## Protein RecT (recT) in Escherichia coli

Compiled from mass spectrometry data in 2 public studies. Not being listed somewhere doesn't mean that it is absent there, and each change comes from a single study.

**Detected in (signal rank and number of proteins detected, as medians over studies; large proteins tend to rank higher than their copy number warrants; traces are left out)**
- cultured cells (Escherichia coli with Escherichia virus T7)  no. 1800 of 2700 (1 study)

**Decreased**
- tolC ybjP double deletion vs wild type, exponential phase [Escherichia coli BW25113 cells grown in Mueller Hinton broth, exponential phase]: 2.3× (n=3)
- tolC ybjP double deletion vs wild type, stationary phase [Escherichia coli BW25113 cells grown in Mueller Hinton broth, stationary phase]: 5.4× (n=3)